# Plasmodium falciparum PF3D7_0213100, Protein SIS1

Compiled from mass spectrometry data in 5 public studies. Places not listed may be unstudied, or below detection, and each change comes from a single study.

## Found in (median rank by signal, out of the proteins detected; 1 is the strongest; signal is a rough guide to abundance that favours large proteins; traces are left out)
- asexual blood stage (Plasmodium falciparum with Homo sapiens); no. 560 of 5900 (1 study)
- cultured cells; no. 510 of 3800 (2 studies, 460 to 560)
- stage V gametocytes; no. 480 of 2300 (1 study)
- cultured cells (Plasmodium falciparum with Homo sapiens); no. 670 of 2500 (1 study)
- gametocytes; no. 970 of 4300 (1 study)